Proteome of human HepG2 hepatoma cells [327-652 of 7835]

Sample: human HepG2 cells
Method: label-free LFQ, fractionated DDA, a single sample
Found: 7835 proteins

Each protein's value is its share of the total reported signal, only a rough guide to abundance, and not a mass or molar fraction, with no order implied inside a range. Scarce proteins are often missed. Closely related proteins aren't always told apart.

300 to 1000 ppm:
gene_name	description
A0A384N6B9	Epididymis secretory sperm binding protein
ABAT	4-aminobutyrate aminotransferase, mitochondrial
ABCF1	ATP-binding cassette sub-family F member 1
ACAA2	3-ketoacyl-CoA thiolase, mitochondrial
ACADVL	Very long-chain specific acyl-CoA dehydrogenase, mitochondrial
ACIN1	Apoptotic chromatin condensation inducer 1
ACSL4	Long-chain-fatty-acid--CoA ligase 4
ACSS3	Acyl-CoA synthetase short-chain family member 3, mitochondrial
ACTR3	Actin-related protein 3
AGMAT	Guanidino acid hydrolase, mitochondrial
AHSA1	Activator of 90 kDa heat shock protein ATPase homolog 1
AIFM1	Apoptosis-inducing factor 1, mitochondrial
AIMP1	Aminoacyl tRNA synthase complex-interacting multifunctional protein 1
AK2	Adenylate kinase 2, mitochondrial
AK4	Adenylate kinase 4, mitochondrial
AKR1A1	Aldo-keto reductase family 1 member A1
AKR1D1	Aldo-keto reductase family 1 member D1
ALYREF	THO complex subunit 4
ANP32B	Acidic leucine-rich nuclear phosphoprotein 32 family member B
AP1B1	AP-1 complex subunit beta-1
APMAP	Adipocyte plasma membrane-associated protein
APOE	Apolipoprotein E
APRT	Adenine phosphoribosyltransferase
ARCN1	Coatomer subunit delta
ARF4	ADP-ribosylation factor 4
ASGR1	Asialoglycoprotein receptor 1
ASPH	Aspartyl/asparaginyl beta-hydroxylase
ATAD3A	ATPase family AAA domain-containing protein 3A
ATP5F1C	ATP synthase F(1) complex subunit gamma, mitochondrial
ATP5PB	ATP synthase peripheral stalk subunit b, mitochondrial
ATP5PD	ATP synthase peripheral stalk subunit d, mitochondrial
ATP5PO	ATP synthase peripheral stalk subunit OSCP, mitochondrial
ATXN2L	Ataxin-2-like protein
B4DLN1	Mitochondrial dicarboxylate carrier
B4E0X8	Far upstream element-binding protein 1
BANF1	Barrier-to-autointegration factor
BCAM	Basal cell adhesion molecule
BCAP31	B-cell receptor-associated protein 31
C3	Complement C3
C4B	
CACYBP	Calcyclin-binding protein
CAND1	Cullin-associated NEDD8-dissociated protein 1
CAPZB	F-actin-capping protein subunit beta
CARHSP1	Calcium-regulated heat-stable protein 1
CAT	Catalase
CCAR2	Cell cycle and apoptosis regulator protein 2
CCDC47	PAT complex subunit CCDC47
CDC37	Hsp90 co-chaperone Cdc37
CDC42	Cell division control protein 42 homolog
CES1	Liver carboxylesterase 1
CHD4	Chromodomain-helicase-DNA-binding protein 4
CLIC4	Chloride intracellular channel protein 4
CMPK1	UMP-CMP kinase
CNP	2',3'-cyclic-nucleotide 3'-phosphodiesterase
COPB2	Coatomer subunit beta'
COX4I1	Cytochrome c oxidase subunit 4 isoform 1, mitochondrial
COX5A	Cytochrome c oxidase subunit 5A, mitochondrial
COX5B	Cytochrome c oxidase subunit 5B, mitochondrial
CPVL	Probable serine carboxypeptidase CPVL
CRYZ	Quinone oxidoreductase
CSTB	Cystatin-B
CTNNB1	Catenin beta-1
CTNND1	Catenin delta-1
CTSA	Lysosomal protective protein
CTTN	Src substrate cortactin
CYB5A	Cytochrome b5
CYB5B	Cytochrome b5 type B
DDAH1	N(G),N(G)-dimethylarginine dimethylaminohydrolase 1
DDX1	ATP-dependent RNA helicase DDX1
DDX5	Probable ATP-dependent RNA helicase DDX5
DEK	Protein DEK
DHCR24	Delta(24)-sterol reductase
DKC1	H/ACA ribonucleoprotein complex subunit DKC1
DLAT	Dihydrolipoyllysine-residue acetyltransferase component of pyruvate dehydrogenase complex, mitochondrial
DLST	Dihydrolipoyllysine-residue succinyltransferase component of 2-oxoglutarate dehydrogenase complex, mitochondrial
DPP4	Dipeptidyl peptidase 4
DTYMK	Thymidylate kinase
ECH1	Delta(3,5)-Delta(2,4)-dienoyl-CoA isomerase, mitochondrial
ECHS1	Enoyl-CoA hydratase, mitochondrial
EEA1	Early endosome antigen 1
EIF2S1	Eukaryotic translation initiation factor 2 subunit 1
EIF2S2	Eukaryotic translation initiation factor 2 subunit 2
EIF2S3/EIF2S3B	Eukaryotic translation initiation factor 2 subunit 3
EIF3C/EIF3CL	Eukaryotic translation initiation factor 3 subunit C
EIF3I	Eukaryotic translation initiation factor 3 subunit I
EIF3J	Eukaryotic translation initiation factor 3 subunit J
EIF3L	Eukaryotic translation initiation factor 3 subunit L
EIF4A3	Eukaryotic initiation factor 4A-III
EIF4B	Eukaryotic translation initiation factor 4B
EIF4G2	Eukaryotic translation initiation factor 4 gamma 2
EIF6	Eukaryotic translation initiation factor 6
ELAVL1	ELAV-like protein 1
ENPP1	Ectonucleotide pyrophosphatase/phosphodiesterase family member 1
EPB41L2	Band 4.1-like protein 2
EPHX1	Epoxide hydrolase 1
ERH	Enhancer of rudimentary homolog
ERO1A	ERO1-like protein alpha
ERP44	Endoplasmic reticulum resident protein 44
ETF1	Eukaryotic peptide chain release factor subunit 1
EZR	Ezrin
FABP5	Fatty acid-binding protein 5
FARSB	Phenylalanine--tRNA ligase beta subunit
FEN1	Flap endonuclease 1
FKBP3	Peptidyl-prolyl cis-trans isomerase FKBP3
FKBP4	Peptidyl-prolyl cis-trans isomerase FKBP4
G3BP1	Ras GTPase-activating protein-binding protein 1
GART	Trifunctional purine biosynthetic protein adenosine-3
GK/GK3	Glycerol kinase
GLOD4	
GLRX3	Glutaredoxin-3
GLS	Glutaminase kidney isoform, mitochondrial
GMDS	GDP-mannose 4,6 dehydratase
GPT2	Alanine aminotransferase 2
GSPT1	Eukaryotic peptide chain release factor GTP-binding subunit ERF3A
GSR	Glutathione reductase, mitochondrial
H1-5	Histone H1.5
H2AZ2/H2AZ1	Histone H2A.V
H2BC3	Histone H2B type 1-B
H3-7	Histone H3-7
HEATR1	HEAT repeat-containing protein 1
HINT1	Adenosine 5'-monophosphoramidase HINT1
HM13	Signal peptide peptidase
HMGA1	High mobility group protein HMG-I/HMG-Y
HMGB1/HMGB1P1	High mobility group protein B1
HMGB2	High mobility group protein B2
HNRNPA0	Heterogeneous nuclear ribonucleoprotein A0
HNRNPAB	Heterogeneous nuclear ribonucleoprotein A/B
HNRNPDL	Heterogeneous nuclear ribonucleoprotein D-like
HNRNPF	Heterogeneous nuclear ribonucleoprotein F
HSD17B10	3-hydroxyacyl-CoA dehydrogenase type-2
HSD17B4	Peroxisomal multifunctional enzyme type 2
HSPA6/HSPA7	Heat shock 70 kDa protein 6
HSPH1	Heat shock protein 105 kDa
HUWE1	E3 ubiquitin-protein ligase HUWE1
IARS2	Isoleucine--tRNA ligase, mitochondrial
ICAM1	Intercellular adhesion molecule 1
IDH2	Isocitrate dehydrogenase [NADP], mitochondrial
IGF2BP2	Insulin-like growth factor 2 mRNA-binding protein 2
IPO4	Importin-4
IPO5	Importin-5
IQGAP2	Ras GTPase-activating-like protein IQGAP2
ITGB1	Integrin beta-1
KHDRBS1	KH domain-containing, RNA-binding, signal transduction-associated protein 1
KIF5B	Kinesin-1 heavy chain
KRT14	Keratin, type I cytoskeletal 14
KRT19	Keratin, type I cytoskeletal 19
LARS1	Leucine--tRNA ligase, cytoplasmic
LASP1	LIM and SH3 domain protein 1
LETM1	Mitochondrial proton/calcium exchanger protein
LGALS1	Galectin-1
LMAN2	Vesicular integral-membrane protein VIP36
LONP1	Lon protease homolog, mitochondrial
LTA4H	Leukotriene A-4 hydrolase
MAPK1	Mitogen-activated protein kinase 1
MAPRE1	Microtubule-associated protein RP/EB family member 1
MIF	Macrophage migration inhibitory factor
MOGS	Mannosyl-oligosaccharide glucosidase
MSN	Moesin
MT-CO2	Cytochrome c oxidase subunit 2
MTCH2	Mitochondrial carrier homolog 2
MYBBP1A	Myb-binding protein 1A
MYL6B	Myosin light chain 6B
NANS	N-acetylneuraminate-9-phosphate synthase
NAT10	RNA cytidine acetyltransferase
NDUFS1	NADH-ubiquinone oxidoreductase 75 kDa subunit, mitochondrial
NHERF1	Na(+)/H(+) exchange regulatory cofactor NHE-RF1
NOP2	28S rRNA (cytosine(4447)-C(5))-methyltransferase
NQO1	NAD(P)H dehydrogenase [quinone] 1
NSF	Vesicle-fusing ATPase
NSFL1C	NSFL1 cofactor p47
NSUN2	RNA cytosine C(5)-methyltransferase NSUN2
NUMA1	
NUP93	Nuclear pore complex protein Nup93
OLA1	Obg-like ATPase 1
OTUB1	Ubiquitin thioesterase OTUB1
PAICS	Bifunctional phosphoribosylaminoimidazole carboxylase/phosphoribosylaminoimidazole succinocarboxamide synthetase
PC	Pyruvate carboxylase, mitochondrial
PCMT1	Protein-L-isoaspartate(D-aspartate) O-methyltransferase
PCNA	Proliferating cell nuclear antigen
PDCD11	Protein RRP5 homolog
PDCD6IP	Programmed cell death 6-interacting protein
PDHA1	Pyruvate dehydrogenase E1 component subunit alpha, somatic form, mitochondrial
PDHB	Pyruvate dehydrogenase E1 component subunit beta, mitochondrial
PDLIM1	PDZ and LIM domain protein 1
PEDS1-UBE2V1	HCG2044781
PEG10	Retrotransposon-derived protein PEG10
PEG3	Paternally-expressed gene 3 protein
PFAS	Phosphoribosylformylglycinamidine synthase
PGM1	Phosphoglucomutase-1
PLIN3	Perilipin-3
PLS3	Plastin-3
PPP1CA	Serine/threonine-protein phosphatase PP1-alpha catalytic subunit
PPP2R1A	Serine/threonine-protein phosphatase 2A 65 kDa regulatory subunit A alpha isoform
PRDX5	Peroxiredoxin-5, mitochondrial
PRPF19	Pre-mRNA-processing factor 19
PSAP	Prosaposin
PSMA1	Proteasome subunit alpha type-1
PSMA3	Proteasome subunit alpha type-3
PSMA5	Proteasome subunit alpha type-5
PSMA6	Proteasome subunit alpha type-6
PSMA7	Proteasome subunit alpha type-7
PSMC1	26S proteasome regulatory subunit 4
PSMC2	26S proteasome regulatory subunit 7
PSMC4	26S proteasome regulatory subunit 6B
PSMC5	26S proteasome regulatory subunit 8
PSMC6	26S proteasome regulatory subunit 10B
PSMD1	26S proteasome non-ATPase regulatory subunit 1
PSMD11	26S proteasome non-ATPase regulatory subunit 11
PSMD13	26S proteasome non-ATPase regulatory subunit 13
PSMD3	26S proteasome non-ATPase regulatory subunit 3
PSME2	Proteasome activator complex subunit 2
PSPH	Phosphoserine phosphatase
PTGES3	Prostaglandin E synthase 3
PTMA	Prothymosin alpha
PYGB	Glycogen phosphorylase, brain form
PYGL	Glycogen phosphorylase, liver form
QARS1	Glutamine--tRNA ligase
QPRT	Nicotinate-nucleotide pyrophosphorylase [carboxylating]
RAB11B	Ras-related protein Rab-11B
RAB7A	Ras-related protein Rab-7a
RAC1	Ras-related C3 botulinum toxin substrate 1
RAD23B	UV excision repair protein RAD23 homolog B
RANBP1	Ran-specific GTPase-activating protein
RBBP4	Histone-binding protein RBBP4
RBBP7	Histone-binding protein RBBP7
RBM14	RNA-binding protein 14
RBM8A	RNA-binding protein 8A
RBMX	RNA-binding motif protein, X chromosome
RCC1	Regulator of chromosome condensation
RCN1	Reticulocalbin-1
RNH1	Ribonuclease inhibitor
ROCK2	Rho-associated protein kinase 2
RPL10	Ribosomal protein L10
RPL14	Large ribosomal subunit protein eL14
RPL18A	Large ribosomal subunit protein eL20
RPL19	Large ribosomal subunit protein eL19
RPL22	Large ribosomal subunit protein eL22
RPL23	Large ribosomal subunit protein uL14
RPL24	Large ribosomal subunit protein eL24
RPL26	Large ribosomal subunit protein uL24
RPL27	Large ribosomal subunit protein eL27
RPL27A	Large ribosomal subunit protein uL15
RPL28	Large ribosomal subunit protein eL28
RPL31	Large ribosomal subunit protein eL31
RPL34	Large ribosomal subunit protein eL34
RPL35A	Large ribosomal subunit protein eL33
RPL9	Large ribosomal subunit protein uL6
RPN2	Dolichyl-diphosphooligosaccharide--protein glycosyltransferase subunit 2
RPS10-NUDT3	Small ribosomal subunit protein eS10
RPS11	Small ribosomal subunit protein uS17
RPS13	Small ribosomal subunit protein uS15
RPS14	Small ribosomal subunit protein uS11
RPS15A	Small ribosomal subunit protein uS8
RPS16	Small ribosomal subunit protein uS9
RPS17	Small ribosomal subunit protein eS17
RPS20	Small ribosomal subunit protein uS10
RPS23	Small ribosomal subunit protein uS12
RPS28	Small ribosomal subunit protein eS28
RPS6	Small ribosomal subunit protein eS6
RRP12	RRP12-like protein
RTCB	RNA-splicing ligase RtcB homolog
RTN4	Reticulon-4
RUVBL1	RuvB-like 1
RUVBL2	RuvB-like 2
S100P	Protein S100-P
SAFB	Scaffold attachment factor B1
SARS1	Serine--tRNA ligase, cytoplasmic
SDHA	Succinate dehydrogenase [ubiquinone] flavoprotein subunit, mitochondrial
SEC13	Protein SEC13 homolog
SEC23A	Protein transport protein Sec23A
SEC61A1	Protein transport protein Sec61 subunit alpha isoform 1
SEPT9	SEPT9 protein
SERPINA3	Alpha-1-antichymotrypsin
SF3A1	Splicing factor 3A subunit 1
SF3A3	Splicing factor 3A subunit 3
SF3B2	Splicing factor 3B subunit 2
SF3B3	Splicing factor 3B subunit 3
SFN	14-3-3 protein sigma
SFXN1	Sideroflexin-1
SKP1	S-phase kinase-associated protein 1
SLC16A3	Monocarboxylate transporter 4
SLC25A1	Tricarboxylate transport protein, mitochondrial
SLC25A13	Electrogenic aspartate/glutamate antiporter SLC25A13, mitochondrial
SLC25A3	Solute carrier family 25 member 3
SLC2A1	Solute carrier family 2, facilitated glucose transporter member 1
SNRNP70	U1 small nuclear ribonucleoprotein 70 kDa
SNRPD2	Small nuclear ribonucleoprotein Sm D2
SNTB1	Beta-1-syntrophin
SNU13	NHP2-like protein 1
SOD1	Superoxide dismutase [Cu-Zn]
SRRT	Serrate RNA effector molecule homolog
SRSF2	Serine/arginine-rich splicing factor 2
SRSF3	Serine/arginine-rich splicing factor 3
SSR4	Translocon-associated protein subunit delta
SSRP1	FACT complex subunit SSRP1
ST13/ST13P5	Hsc70-interacting protein
STMN1	Stathmin
STT3A	Dolichyl-diphosphooligosaccharide--protein glycosyltransferase subunit STT3A
SUB1	Activated RNA polymerase II transcriptional coactivator p15
SUCLG1	Succinate--CoA ligase [ADP/GDP-forming] subunit alpha, mitochondrial
SULT1A3/SULT1A4	Sulfotransferase 1A3
TARS1	Threonine--tRNA ligase 1, cytoplasmic
TBCA	Tubulin-specific chaperone A
TCOF1	Treacle protein
TECR	Very-long-chain enoyl-CoA reductase
THRAP3	Thyroid hormone receptor-associated protein 3
TKFC	Triokinase/FMN cyclase
TMED10	Transmembrane emp24 domain-containing protein 10
TMPO	Lamina-associated polypeptide 2, isoform alpha
TPD52L2	Tumor protein D54
TSN	Translin
U2AF2	Splicing factor U2AF 65 kDa subunit
UBA2	SUMO-activating enzyme subunit 2
UBR4	E3 ubiquitin-protein ligase UBR4
UPF1	Regulator of nonsense transcripts 1
UQCRFS1/UQCRFS1P1	Cytochrome b-c1 complex subunit Rieske, mitochondrial
USP5	Ubiquitin carboxyl-terminal hydrolase 5
VAPA	Vesicle-associated membrane protein-associated protein A
VAT1	Synaptic vesicle membrane protein VAT-1 homolog
VCL	Vinculin
VIM	Vimentin
VPS35	Vacuolar protein sorting-associated protein 35
WARS1	Tryptophan--tRNA ligase, cytoplasmic
XPO1	Exportin-1
YWHAG	14-3-3 protein gamma
YWHAQ	14-3-3 protein theta